**LIG3 DNA ligase 3 in Homo sapiens (entries 1 to 242 of 727)**

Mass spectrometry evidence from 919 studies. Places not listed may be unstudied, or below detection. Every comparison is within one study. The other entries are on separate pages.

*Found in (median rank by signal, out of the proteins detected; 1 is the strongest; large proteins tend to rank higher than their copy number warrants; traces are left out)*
• mammary xenograft tumor (Homo sapiens with Mus musculus) | rank 270 of 8100 (1 study)
• iPSC-derived neuronal cells | rank 350 of 7600 (1 study)
• D283 Med cells | rank 400 of 9600 (1 study)
• iPSC-derived neural cells | rank 540 of 8300 (1 study)
• stem cell-derived cerebral organoids | rank 480 of 5600 (1 study)
• JJN-3 cells | rank 610 of 8400 (1 study)
• embryoid bodies | rank 570 of 7200 (1 study)
• Huh7 cells (Homo sapiens with MERS coronavirus) | rank 580 of 6900 (1 study)
• K029A cells | rank 600 of 6600 (1 study)
• NCI-H929 cells | rank 700 of 8500 (1 study)
• KCNR cells | rank 710 of 8700 (1 study)
• Huh7 cells (Homo sapiens with SARS coronavirus) | rank 610 of 6500 (1 study)
• cancer cell lines | rank 710 of 6900 (2 studies, 560 to 870)
• embryonic stem cells | rank 720 of 7100 (6 studies, 300 to 2200)
• RC-K8 cells | rank 760 of 7800 (1 study)
• A549 cells (Homo sapiens with Simian adenovirus Y25 with Severe acute respiratory syndrome coronavirus 2) | rank 710 of 6400 (1 study)
• Mast97 cells | rank 870 of 8700 (1 study)
• KMS-34 cells | rank 640 of 4700 (1 study)
• T-ALL cells | rank 650 of 4800 (2 studies, 600 to 690)
• hESC-derived organoids | rank 790 of 7200 (1 study)
• MAST109 cells | rank 880 of 8700 (1 study)
• NALM-6 cells | rank 860 of 8100 (1 study)
• prostate tumor orthograft (Homo sapiens with Mus musculus) | rank 520 of 3000 (1 study)
• MOLT-4 cells | rank 720 of 5600 (2 studies, 460 to 980)
• iPSC-derived cardiac cells | rank 860 of 6800 (1 study)
• TEX cells | rank 880 of 6800 (1 study)
• naive pluripotent stem cells | rank 710 of 4300 (1 study)
• fibroblasts (Homo sapiens with Murine respirovirus) | rank 940 of 7300 (1 study)
• KBM-7 cells | rank 990 of 7500 (1 study)
• COR-L24 cells | rank 1100 of 8500 (1 study)
• CD34+ hematopoietic stem/progenitor cells | rank 980 of 7000 (1 study)
• OCI-Ly1 cells | rank 1000 of 7900 (1 study)
• H9 embryonic stem cells | rank 790 of 4600 (1 study)
• medulloblastoma | rank 1000 of 7700 (2 studies, 960 to 1100)
• LNCaP AI cells | rank 970 of 6700 (1 study)
• Flp-In T-REx 293 cells | rank 1100 of 8300 (1 study)
• NB1 cells | rank 1100 of 8300 (2 studies, 500 to 1700)
• MCF7 and T47D cells | rank 1100 of 7400 (1 study)
• medulloblastoma tumor | rank 1100 of 8300 (1 study)
• prostate cancer organoids | rank 1100 of 7100 (1 study)
• SNU-C5 cells (Homo sapiens with Escherichia coli) | rank 1200 of 9100 (1 study)
• induced pluripotent stem cells | rank 1100 of 7200 (19 studies, middle half 870 to 1300)
• WaGa cells (Homo sapiens with Merkel cell polyomavirus) | rank 830 of 4200 (1 study)
• MEL202 R625G-DEG cells | rank 1100 of 7900 (1 study)
• HLE-B3 cells | rank 880 of 4600 (1 study)
• 293T cells (Homo sapiens with Severe acute respiratory syndrome coronavirus 2) | rank 1200 of 7600 (1 study)
• 1BR3-hTERT cells | rank 1100 of 7400 (1 study)
• Ishikawa cells | rank 1100 of 6800 (1 study)
• SNU-C5 cells | rank 1200 of 8000 (1 study)
• T-REx-293 cells | rank 1100 of 7100 (2 studies, 930 to 1400)
• Huh7 cells (Homo sapiens with Severe acute respiratory syndrome coronavirus 2) | rank 1100 of 5900 (2 studies, 1000 to 1100)
• cervical squamous cell carcinoma cells | rank 1100 of 6300 (1 study)
• LS180 cells | rank 1400 of 11000 (1 study)
• IMR-32 cells | rank 780 of 3200 (1 study)
• Expi293F cells | rank 820 of 3400 (1 study)
• HaCaT cells (Homo sapiens with Human alphaherpesvirus 1) | rank 1100 of 5800 (1 study)
• peripheral blood leukocytes | rank 910 of 4100 (1 study)
• Hep3B2.1-7 cells | rank 1200 of 6600 (1 study)
• ovarian clear cell carcinoma cells | rank 1100 of 6100 (1 study)
• trophectoderm-like cells | rank 1400 of 8600 (1 study)
• peripheral blood AML blasts | rank 1100 of 5500 (1 study)
• TIG-3 cells | rank 1200 of 6700 (1 study)
• Ewing sarcoma xenograft tumors (Homo sapiens with Mus musculus) | rank 1100 of 5600 (1 study)
• AML blasts | rank 1200 of 5800 (2 studies, 1000 to 1300)
• neural progenitor cells | rank 1300 of 7300 (3 studies, 970 to 1600)
• MD55A3 cells | rank 1300 of 7700 (1 study)
• SNU-423 cells | rank 1200 of 6600 (1 study)
• NCI-H660 cells | rank 1500 of 9500 (1 study)
• BT-549 cells | rank 1300 of 7000 (3 studies, 1200 to 2200)
• MKL-1 cells (Homo sapiens with Merkel cell polyomavirus) | rank 960 of 3900 (1 study)
• CHP-212 cells | rank 670 of 1900 (1 study)
• PeTa cells | rank 930 of 3700 (1 study)
• peripheral blood leukemia cells | rank 1200 of 5600 (3 studies, 1100 to 1200)
• HCCLM3 cells | rank 1200 of 5800 (1 study)
• ventricular zone | rank 790 of 2600 (1 study)
• Flp-In 293 cells | rank 1400 of 7700 (1 study)
• induced neurons | rank 1200 of 5900 (5 studies, 210 to 1800)
• SK-N-BE(2) cells (Homo sapiens with Human alphaherpesvirus 3) | rank 1200 of 5600 (1 study)
• BT-20 cells | rank 1400 of 8100 (1 study)
• colon cancer cells | rank 1300 of 6100 (1 study)
• NCI-H1568 cells | rank 1400 of 7200 (1 study)
• midbrain organoids | rank 1300 of 6300 (1 study)
• U1 cells (Homo sapiens with Human immunodeficiency virus 1) | rank 1300 of 6400 (1 study)
• skin tumor | rank 1300 of 6500 (1 study)
• KG-1 cells | rank 1300 of 6000 (1 study)
• LS1034 cells | rank 1500 of 7900 (1 study)
• HFFF-TERT fibroblasts (Homo sapiens with Human betaherpesvirus 5) | rank 1400 of 7000 (2 studies, 1300 to 1500)
• A549 cells (Homo sapiens with Human adenovirus C serotype 5) | rank 1300 of 5600 (1 study)
• bone marrow plasma cells | rank 1200 of 4900 (2 studies, 890 to 1500)
• acute myeloid leukemia cells | rank 1100 of 4300 (1 study)
• OCI-AML2 cells | rank 1200 of 5200 (2 studies, 1000 to 1400)
• HEK293 Flp-In cells | rank 1600 of 8400 (1 study)
• HMy2.C1R cells | rank 1500 of 7700 (1 study)
• VCaP cells | rank 1400 of 6300 (2 studies, 700 to 2100)
• SW1463 cells | rank 1600 of 8600 (1 study)
• A549 cells (Homo sapiens with Severe acute respiratory syndrome coronavirus 2) | rank 1400 of 6000 (2 studies, 1200 to 1500)
• KG-1a cells | rank 1400 of 6000 (1 study)
• SeAx cells | rank 1000 of 3500 (1 study)
• NB4 cells | rank 1200 of 4900 (2 studies, 1200 to 1300)
• T2 cells | rank 1200 of 4700 (1 study)
• mesangial cells | rank 1500 of 6800 (1 study)
• TT cells | rank 1600 of 8100 (1 study)
• 92-1 cells | rank 960 of 2900 (1 study)
• HT-29 cells | rank 1500 of 7100 (6 studies, 820 to 3600)
• KYSE-270 cells | rank 1600 of 8300 (1 study)
• diffuse intrinsic pontine glioma cells | rank 910 of 2600 (1 study)
• LM2 cells | rank 1500 of 7400 (1 study)
• HEK293 cells | rank 1400 of 6000 (46 studies, middle half 990 to 1900)
• fibroblasts (Homo sapiens with Human betaherpesvirus 5) | rank 1500 of 6900 (1 study)
• MDA-MB-231-LM2 cells | rank 1300 of 5600 (1 study)
• PLB-985 cells | rank 1400 of 5900 (1 study)
• Kasumi-1 cells | rank 1300 of 5200 (2 studies, 1100 to 1600)
• placenta barrier model | rank 1500 of 7000 (1 study)
• luminal progenitor cells | rank 1400 of 5800 (1 study)
• MIA PaCa-2 cells | rank 1400 of 6100 (9 studies, middle half 1200 to 1700)
• iPSC-derived cardioids | rank 1300 of 4600 (1 study)
• ME-1 cells | rank 1400 of 5800 (1 study)
• neural stem cells | rank 1700 of 8400 (2 studies, 1400 to 2000)
• neuroblastoma cells | rank 1200 of 3800 (1 study)
• SK-N-BE(2) cells | rank 1500 of 6600 (2 studies, 1100 to 2000)
• PL-21 cells | rank 1400 of 5700 (1 study)
• cerebral organoids | rank 1400 of 5700 (8 studies, middle half 1200 to 1800)
• iPSC-derived podocytes | rank 1100 of 3400 (1 study)
• iPSC-derived astrocytes (Homo sapiens with JC polyomavirus) | rank 1700 of 7600 (1 study)
• 1411H cells | rank 880 of 2100 (1 study)
• SW480 cells | rank 1600 of 6900 (7 studies, 810 to 3200)
• HL-60 cells | rank 1400 of 5400 (5 studies, 680 to 1500)
• Jurkat cells | rank 1500 of 6200 (17 studies, middle half 1100 to 1800)
• SK-MEL-28 cells | rank 1600 of 7000 (2 studies, 1200 to 2000)
• EOL-1 cells | rank 1500 of 5900 (1 study)
• HEL92.1.7 cells | rank 1500 of 5800 (1 study)
• QBI-293 cells | rank 1600 of 7000 (1 study)
• SUM159PT cells | rank 1500 of 5600 (5 studies, 890 to 3000)
• tumor | rank 1500 of 6200 (1 study)
• urothelial cells | rank 1700 of 7500 (1 study)
• SKOV3-IP1 cells | rank 1500 of 6300 (1 study)
• iPSC-derived cardiomyocytes | rank 1500 of 6200 (5 studies, 890 to 2500)
• RPMI-8226 cells | rank 1500 of 6200 (2 studies, 1000 to 2100)
• KM12 cells | rank 1500 of 5500 (2 studies, 1200 to 1700)
• PSN1 cells | rank 1900 of 8900 (1 study)
• kidney tubular epithelial cells | rank 1900 of 9200 (1 study)
• LP-1 cells | rank 1800 of 8100 (1 study)
• urothelial cells (Homo sapiens with BK polyomavirus) | rank 1700 of 7500 (1 study)
• pluripotent stem cells | rank 1500 of 5600 (1 study)
• iPS cells | rank 1200 of 3400 (5 studies, 850 to 2300)
• testis | rank 1500 of 5700 (1 study)
• low-grade serous ovarian cancer cells | rank 1200 of 3400 (1 study)
• soleus muscle | rank 1500 of 5800 (1 study)
• HFFF-TERT fibroblasts | rank 1700 of 6900 (2 studies, 1100 to 2200)
• cardiac organoids | rank 1500 of 5200 (2 studies, 310 to 2600)
• NT2-D1 cells | rank 1400 of 4800 (1 study)
• SH-SY5Y cells | rank 1800 of 7300 (14 studies, middle half 1100 to 2200)
• MO3.13 cells | rank 1000 of 2400 (2 studies, 740 to 1300)
• BT-474 cells | rank 1600 of 5800 (4 studies, 440 to 2400)
• 1321N1 cells | rank 2100 of 11000 (1 study)
• Merkel cell carcinoma xenograft tumor (Homo sapiens with Mus musculus) | rank 2100 of 11000 (1 study)
• gastric cancer cell lines | rank 1800 of 7500 (1 study)
• pluripotent stem cell-derived neurons | rank 1300 of 4100 (1 study)
• THP-1 macrophages (Homo sapiens with Vaccinia virus) | rank 1800 of 7200 (1 study)
• double-positive cells | rank 1600 of 5800 (1 study)
• Ramos cells | rank 1500 of 5500 (4 studies, 1000 to 2100)
• leukemic stem/progenitor cells | rank 1800 of 7800 (1 study)
• OMM2.3 cells | rank 1200 of 3300 (1 study)
• HFFF-TERT fibroblasts (Homo sapiens with Vaccinia virus) | rank 1700 of 6900 (2 studies, 1200 to 2300)
• peripheral blood mononuclear cells | rank 1600 of 6100 (4 studies, 1300 to 3000)
• OPM-2 cells | rank 1900 of 8100 (1 study)
• KM12L4a cells | rank 1600 of 5600 (1 study)
• neural stem cell spheroids | rank 1100 of 2600 (1 study)
• ML-2 cells | rank 1600 of 5800 (1 study)
• articular chondrocytes | rank 1800 of 7200 (1 study)
• NBL-S cells | rank 1300 of 3900 (1 study)
• neurons | rank 1600 of 5800 (1 study)
• lymphoma cell lines | rank 2000 of 9100 (1 study)
• mobilized peripheral blood CD34+ cells | rank 2000 of 8300 (1 study)
• fibroblasts | rank 1800 of 7300 (3 studies, 930 to 2700)
• MDA-MB-468 cells | rank 1700 of 6200 (4 studies, 920 to 2100)
• OCI-AML3 cells | rank 1600 of 5200 (2 studies, 1500 to 1600)
• cortical organoids | rank 1500 of 4900 (4 studies, 960 to 1800)
• A375R cells | rank 1600 of 5600 (1 study)
• SU.86.86 cells | rank 1900 of 7900 (1 study)
• 22Rv1 cells | rank 1500 of 5100 (9 studies, middle half 1400 to 1900)
• WM239A cells | rank 1800 of 7200 (1 study)
• VL-17A cells | rank 1700 of 6100 (1 study)
• lentoid bodies | rank 2000 of 8700 (1 study)
• cultured breast cell line | rank 1800 of 6900 (1 study)
• RS4;11 cells | rank 1700 of 5800 (1 study)
• RKO cells | rank 1700 of 5900 (7 studies, 1100 to 2000)
• valve interstitial cells | rank 1900 of 7600 (1 study)
• cortical plate | rank 1100 of 2600 (1 study)
• HEK293T cells | rank 1700 of 5600 (38 studies, middle half 1200 to 2000)
• Caco-2 cells (Homo sapiens with Severe acute respiratory syndrome coronavirus 2) | rank 1600 of 5100 (4 studies, 1200 to 2000)
• U2OS cells | rank 1800 of 6400 (15 studies, middle half 1700 to 2200)
• cancer-associated fibroblasts | rank 1800 of 6700 (2 studies, 1100 to 2500)
• cultured cancer cells | rank 2000 of 8300 (1 study)
• LUHMES cells | rank 1500 of 4700 (2 studies, 1400 to 1700)
• HEK293T cells (Homo sapiens with Severe acute respiratory syndrome coronavirus 2) | rank 1600 of 5200 (1 study)
• giant cell tumor of bone cells | rank 1900 of 7000 (1 study)
• 293T cells | rank 1600 of 5400 (2 studies, 1100 to 2100)
• OCI-AML5 cells | rank 1700 of 5900 (1 study)
• Calu-3 cells (Homo sapiens with Severe acute respiratory syndrome coronavirus 2) | rank 1900 of 7400 (3 studies, 1800 to 3900)
• AML cells | rank 1700 of 5700 (3 studies, 1100 to 2100)
• iPSC-derived midbrain progenitor cells | rank 1800 of 6700 (1 study)
• fibroblasts (Homo sapiens with human cytomegalovirus) | rank 1800 of 6600 (1 study)
• A549 cells | rank 1800 of 6500 (24 studies, middle half 1600 to 2300)
• A549 cells (Homo sapiens with Influenza A virus) | rank 1900 of 7100 (4 studies, 570 to 2400)
• SIG-M5 cells | rank 1800 of 5800 (1 study)
• SW1990 cells | rank 1900 of 7000 (1 study)
• synovial membrane | rank 1900 of 7000 (1 study)
• iPSC-derived cardiomyocyte differentiation culture | rank 1500 of 4400 (1 study)
• renal proximal tubular epithelial cells | rank 2000 of 7500 (1 study)
• SCC13 cells | rank 1500 of 4400 (1 study)
• Burkitt lymphoma tumor | rank 1600 of 4900 (1 study)
• CD4+ T cells | rank 2000 of 7700 (3 studies, 1700 to 2200)
• mesenchymal stem cells | rank 1900 of 6900 (2 studies, 1600 to 2300)
• PNT1A cells | rank 1700 of 5300 (1 study)
• iPSC-derived neurons | rank 1900 of 6800 (6 studies, 920 to 4200)
• Huh1 cells | rank 1800 of 5900 (2 studies, 1400 to 2200)
• SK-BR-3 cells | rank 1800 of 5700 (2 studies, 730 to 2800)
• renal proximal tubular epithelial cells (Homo sapiens with BK polyomavirus) | rank 2000 of 7500 (1 study)
• JeKo-1 cells | rank 1700 of 5500 (1 study)
• SKM-1 cells | rank 1800 of 6000 (1 study)
• A-498 cells | rank 2000 of 7400 (1 study)
• SW480 and SW620 cells | rank 1400 of 3700 (1 study)
• osteosarcoma cells | rank 2000 of 7100 (1 study)
• BE(2)-C cells | rank 1700 of 5400 (2 studies, 1600 to 1800)
• T47D cells | rank 1500 of 4200 (8 studies, middle half 1100 to 1700)
• telencephalic organoids | rank 1800 of 5900 (1 study)
• UPMM3 cells | rank 1300 of 3200 (1 study)
• stem cell-derived islets | rank 1600 of 4700 (1 study)
• MV4-11 cells | rank 1900 of 6700 (5 studies, 1700 to 2800)
• LNCaP cells | rank 1800 of 6000 (7 studies, 1300 to 2500)
• bone marrow mesenchymal stem cells | rank 2000 of 7100 (1 study)
• EA.hy926 cells | rank 2100 of 7900 (2 studies, 2000 to 2200)
• AMO-1 cells | rank 1500 of 3900 (2 studies, 910 to 2100)
• naive T cells | rank 1800 of 5400 (1 study)
• U937 cells | rank 1800 of 5800 (5 studies, 540 to 2000)
• dermal microvascular endothelial cells | rank 2000 of 6700 (2 studies, 1500 to 2400)
• Ewing sarcoma cells | rank 2100 of 7300 (1 study)
• Huh7 cells | rank 2100 of 7500 (8 studies, middle half 1000 to 2600)
• MRC-5 cells (Homo sapiens with Simian adenovirus Y25 with Severe acute respiratory syndrome coronavirus 2) | rank 1900 of 5900 (1 study)
• HAP1 cells | rank 2000 of 7000 (12 studies, middle half 1300 to 2500)
• glioma stem cells | rank 2000 of 7000 (3 studies, 920 to 2300)